Title: Drosophila melanogaster Dmel\CG30373 GEO08456p1

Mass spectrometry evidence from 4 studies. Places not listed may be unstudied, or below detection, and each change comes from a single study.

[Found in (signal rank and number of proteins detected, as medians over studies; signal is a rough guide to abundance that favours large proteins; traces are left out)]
  flight muscle | rank 880 of 2200 (1 study)
  larva | rank 2300 of 5100 (2 studies, 1400 to 3200)
  prepupa | rank 3100 of 6900 (1 study)

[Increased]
  POLγ exonuclease-deficient mtDNA mutator vs tamas wild-type control [fat body of third instar Drosophila melanogaster larvae]: 2.5× (n=4)
  heterozygous dilp1 mutation vs mtDNA mutator alone [whole third instar Drosophila melanogaster larvae]: 1.7× (n=4)

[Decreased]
  salm knockdown vs wild type [indirect flight muscles of adult Drosophila melanogaster]: 2.3× (n=2)

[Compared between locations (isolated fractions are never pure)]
  jump muscle vs flight muscle [Drosophila melanogaster]: 6× lower (n=2)